Title: cbf5 (H/ACA ribonucleoprotein complex subunit cbf5) in Schizosaccharomyces pombe

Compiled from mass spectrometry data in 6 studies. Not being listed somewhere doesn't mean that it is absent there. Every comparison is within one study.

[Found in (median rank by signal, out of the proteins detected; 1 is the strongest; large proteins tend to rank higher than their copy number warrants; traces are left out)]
cultured cells [#500 of 1800 (4 studies, 360 to 670)]

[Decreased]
phosphate-free medium for 4 h vs before starvation — Schizosaccharomyces pombe whole-cell lysates — 1.6-fold
phosphate-free medium for 8 h vs before starvation — Schizosaccharomyces pombe whole-cell lysates — 1.9-fold
phosphate-free medium for 12 h vs before starvation — Schizosaccharomyces pombe whole-cell lysates — 2.4-fold
phosphate-free medium for 24 h vs before starvation — Schizosaccharomyces pombe whole-cell lysates — 2.4-fold

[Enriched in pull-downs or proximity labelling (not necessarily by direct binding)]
Hap2-GFP pull-down vs untagged control — anti-GFP pull-downs from fission yeast cells — 2-fold (n=3)